== Dym Dymeclin in Mus musculus ==

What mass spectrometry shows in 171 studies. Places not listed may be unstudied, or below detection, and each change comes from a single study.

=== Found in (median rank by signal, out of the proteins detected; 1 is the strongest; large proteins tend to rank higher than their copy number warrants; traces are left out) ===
• mini-oocytes; #1800 of 6000 (1 study)
• proximal colon; #1900 of 5900 (1 study)
• round spermatids; #2200 of 7000 (1 study)
• distal colon; #2300 of 6000 (1 study)
• full-grown oocytes; #2000 of 4200 (1 study)
• subcutaneous adipose tissue; #3000 of 8700 (1 study)
• pancreas; #2800 of 7400 (2 studies, 2700 to 2900)
• dorsal root ganglion; #3100 of 8800 (2 studies, 3100 to 3200)
• gastric epithelial cells; #2200 of 4400 (1 study)
• granulosa cells; #1900 of 3200 (1 study)
• quadriceps muscle; #2200 of 4000 (1 study)
• submandibular gland; #2200 of 3900 (1 study)
• cortex; #2900 of 6700 (1 study)
• hippocampal neurons; #3100 of 7300 (2 studies, 2900 to 3200)
• MII oocytes; #2600 of 5200 (2 studies, 1900 to 3300)
• spermatogonia; #2800 of 5900 (2 studies, 2700 to 2900)
• late 1-cell embryo; #2700 of 5200 (2 studies, 2000 to 3400)
• nucleus accumbens; #2700 of 5400 (1 study)
• visceral adipose tissue; #3500 of 8700 (1 study)
• sublingual gland; #2400 of 3900 (1 study)
• C2C12 cells; #3000 of 6100 (2 studies, 2100 to 3800)
• mIMCD3 cells; #2800 of 5400 (1 study)
• heart left ventricle; #2700 of 5100 (2 studies, 2300 to 3200)
• retina; #3300 of 7300 (3 studies, 2600 to 4400)
• kidney medullary cells; #2500 of 4200 (1 study)
• ileum; #3000 of 6100 (1 study)
• skeletal muscle; #2700 of 4600 (3 studies, 1600 to 5600)
• colon; #3500 of 8200 (4 studies, 1200 to 5100)
• bone marrow inflammatory monocytes; #3200 of 6700 (1 study)
• bone marrow; #3500 of 7600 (2 studies)
• midbrain; #2900 of 5100 (1 study)
• pancreatic islets; #3700 of 8400 (3 studies, 3000 to 3900)
• late 2-cell embryo; #3000 of 5200 (2 studies, 2400 to 3500)
• striatum; #3600 of 7800 (3 studies, 2500 to 5300)
• fibroblasts; #3700 of 7900 (1 study)
• cerebellum; #3500 of 6900 (3 studies, 3100 to 4200)
• spermatocytes; #3500 of 7000 (1 study)
• kidney; #3600 of 7100 (8 studies, middle half 2200 to 5500)
• spinal cord macrophages; #3900 of 8400 (1 study)
• colon epithelial cells; #2900 of 4700 (3 studies, 2700 to 5200)
• oocytes; #3000 of 4800 (2 studies, 2500 to 3500)
• bone marrow neutrophils; #2900 of 4200 (1 study)
• cortical neurons; #3900 of 7700 (2 studies, 2100 to 5700)
• iKras PDAC cells; #3200 of 5100 (1 study)
• IMG microglial cells; #3900 of 7700 (2 studies, 3900 to 4000)
• tenocytes; #3600 of 6200 (1 study)
• spinal cord stem cell cultures; #3200 of 4900 (1 study)
• astrocytes; #3800 of 6800 (2 studies, 3400 to 4200)
• glomeruli; #4500 of 9700 (1 study)
• head; #3500 of 5800 (1 study)
• embryo; #3400 of 5400 (2 studies, 3200 to 3700)
• testis; #4000 of 7200 (3 studies, 3100 to 4300)
• MIN6 cells; #4300 of 8300 (1 study)
• MutuDC cells; #3800 of 6400 (1 study)
• calvaria; #3200 of 4600 (1 study)
• liver; #3800 of 6400 (23 studies, middle half 3100 to 4200)
• microglia; #4000 of 7200 (4 studies, 2700 to 6600)
• thalamus; #4500 of 8800 (1 study)
• T cells; #4100 of 7400 (1 study)
• primary neurons; #4600 of 9200 (1 study)
• brown adipose tissue; #4100 of 7000 (2 studies, 3900 to 4300)
• lung; #4600 of 8800 (4 studies, 3500 to 5300)
• peritoneal macrophages; #4100 of 6800 (1 study)
• posterior presomitic mesoderm; #4300 of 7400 (1 study)
• N9 microglia; #4000 of 6300 (1 study)
• cytotoxic T cells; #4100 of 6800 (3 studies, 4100 to 4200)
• heart; #3900 of 6000 (3 studies, 3400 to 4000)
• gastruloids; #3800 of 5500 (1 study)
• cerebral cortex; #4300 of 7000 (3 studies, 3900 to 4600)
• forebrain; #4500 of 7600 (1 study)
• large intestine; #4400 of 7300 (1 study)
• cortical astrocytes; #4200 of 6500 (1 study)
• bone marrow-derived macrophages; #4600 of 7800 (3 studies, 4300 to 5200)
• embryonic fibroblasts; #4400 of 6900 (8 studies, middle half 4200 to 4800)
• subcutaneous white adipose tissue; #4300 of 6900 (2 studies, 3200 to 5500)
• brain endothelial cells; #4500 of 7200 (1 study)
• hippocampus; #4500 of 7300 (6 studies, 3100 to 5000)
• intestinal epithelial cells; #4500 of 7300 (1 study)
• sciatic nerve; #4500 of 7100 (2 studies, 4300 to 4600)
• CD8+ T cells; #4600 of 7700 (3 studies, 4500 to 5400)
• B cells; #4200 of 6000 (1 study)
• hypothalamus; #4300 of 6600 (2 studies, 3700 to 4900)
• thymus; #4800 of 7900 (2 studies, 4400 to 5100)
• activated B cells; #4700 of 7800 (2 studies, 4700 to 4800)
• intestine; #4800 of 8000 (1 study)
• cardiac outflow tract; #4200 of 6200 (1 study)
• brain; #4700 of 7500 (12 studies, middle half 4100 to 5000)
• blood myeloid cells; #4200 of 6000 (1 study)
• NSC-34 cells; #4300 of 6300 (1 study)
• MH22a cells; #4300 of 6300 (1 study)
• gonadal white adipocytes; #4800 of 7600 (1 study)
• lung fibroblasts; #4600 of 7100 (1 study)
• cultured microglia; #4700 of 7000 (1 study)
• Th2 cells; #4800 of 7200 (1 study)
• thoracic aorta; #5100 of 7900 (1 study)
• spleen; #5100 of 8100 (5 studies, 4000 to 5700)
• anterior presomitic mesoderm; #5000 of 7500 (1 study)
• somites; #5000 of 7500 (1 study)
• CD4+ T cells; #5000 of 7400 (3 studies, 4900 to 5400)
• ovary; #5200 of 7900 (1 study)
• kidney glomerulus; #5500 of 8800 (1 study)
• embryo head; #5100 of 7400 (1 study)
• stomach; #5200 of 7700 (3 studies, 4900 to 5400)

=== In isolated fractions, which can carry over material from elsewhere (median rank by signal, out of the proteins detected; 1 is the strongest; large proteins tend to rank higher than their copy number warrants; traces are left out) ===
• cerebral cortex, cytosol; #880 of 8200 (1 study)
• hippocampus, cytosol; #950 of 7800 (1 study)
• cerebral cortex, synaptosomes; #2000 of 8100 (1 study)
• brain microvessels, microvascular fragments; #2300 of 9100 (1 study)
• hippocampus, synaptosomes; #2200 of 8100 (1 study)

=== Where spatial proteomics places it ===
• cytoplasm; liver

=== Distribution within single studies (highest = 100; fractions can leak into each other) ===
• dorsal root ganglion 100, sciatic nerve 30, dorsal spinal cord 30, paw skin 18
• fractions of neural stem cells: whole 100, cytosol 82, nucleus 38

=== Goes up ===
• anti-IgM (40 h) vs naive — B cells purified from lymph nodes of adult C57BL/6 mice — 1.6× (n=3)
• anti-IgM + anti-CD40 (40 h) vs naive — B cells purified from lymph nodes of adult C57BL/6 mice — 1.7× (n=3)
• 96 h vs 0 h — mouse embryonic stem cell-derived gastruloids — 1.6× (n=3)
• cardiac-specific Cox10 knockout vs wild type — heart of young mice — 1.4× (n=5)
• GLP-1RA/tesaglitazar conjugate vs vehicle — hypothalamus of male diet-induced obese C57BL/6J mice — 4.2× (n=5)
• hepatocyte-specific Atg7 knockout vs control — cytoplasmic fraction of livers from 3-month-old C57BL/6 mice — 2.8×
• hepatocyte Atg7 knockout with p62 S351A vs control — cytoplasmic fraction of livers from 3-month-old C57BL/6 mice — 3.2×
• zygotene vs leptotene spermatocytes — sorted male germ cells from mouse testis — 1.7× (n=3)

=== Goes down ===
• CYLD-deficient vs wild-type, day 4 of reprogramming — mouse embryonic fibroblasts and early iPSC colonies during reprogramming with Yamanaka factors — 1.5× (n=3)
• CGI-58 ASO vs control ASO, both on CDAHFD — liver of mice fed a choline-deficient, L-amino acid-defined, high-fat diet — 1.8× (n=6)
• treated vs untreated — proximal colon of mice — 1.5× (n=8)

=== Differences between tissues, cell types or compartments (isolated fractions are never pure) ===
• dorsal spinal cord vs dorsal root ganglia — Mus musculus — 3.3× lower (n=6)
• nucleus vs whole cell input — mouse neural stem cells — 2.6× lower (n=4)
• nucleus vs cytosol — mouse neural stem cells — 2.2× lower (n=4)